## ydiY – Uncharacterized protein YdiY, Escherichia coli

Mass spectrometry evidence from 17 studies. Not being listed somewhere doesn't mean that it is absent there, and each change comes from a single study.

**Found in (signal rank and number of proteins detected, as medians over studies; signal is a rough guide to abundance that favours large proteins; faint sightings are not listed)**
* cultured cells (Escherichia coli with Escherichia virus T7) | rank 1200 of 2700 (1 study)
* cultured cells | rank 1400 of 2400 (9 studies, middle half 740 to 1600)
* biofilm | rank 1600 of 2400 (1 study)

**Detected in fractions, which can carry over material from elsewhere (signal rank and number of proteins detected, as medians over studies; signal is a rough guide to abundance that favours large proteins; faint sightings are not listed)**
* cultured cells, extracellular vesicles | rank 130 of 660 (2 studies, 110 to 160)
* cultured cells, membrane vesicles, gradient fraction 10 | rank 300 of 1100 (1 study)
* cultured cells, membrane vesicles | rank 350 of 1500 (1 study)
* cultured cells, membrane vesicles, gradient fraction 8 | rank 450 of 2000 (1 study)
* cultured cells, membrane vesicles, gradient fraction 7 | rank 590 of 2000 (1 study)

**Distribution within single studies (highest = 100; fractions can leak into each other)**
* fractions of cultured cells: membrane vesicles 100, membrane vesicles, gradient fraction 8 95, membrane vesicles, gradient fraction 10 81, membrane vesicles, gradient fraction 7 71, down to membrane vesicles, gradient fraction 2 12

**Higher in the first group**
* Escherichia coli W3110 Δrha cells carrying a rhamnose-inducible expression vector, grown in LB | periplasmic hGH production (Hbp signal peptide) vs empty vector | quantified only in Hbp-hGH (n=3)
* extraintestinal pathogenic Escherichia coli strain UTI89 grown in LB to mid-log phase | miaA deletion vs wild type | 4.9x (n=3)
* Escherichia coli K-12 MG1655 cells grown in Gutnick minimal medium and nitrogen-starved for 24 h | hfq deletion vs wild type | 2x (n=3)

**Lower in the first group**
* Escherichia coli BW25113 cells grown in Mueller Hinton broth, exponential phase | tolC ybjP double deletion vs wild type, exponential phase | 3.1x (n=3)
* Escherichia coli BW25113 cells grown in Mueller Hinton broth, stationary phase | tolC ybjP double deletion vs wild type, stationary phase | 3.2x (n=3)

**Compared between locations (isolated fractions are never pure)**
* Escherichia coli cultured cells | outer membrane vesicles vs parent whole bacteria | quantified only in OMVs (n=3)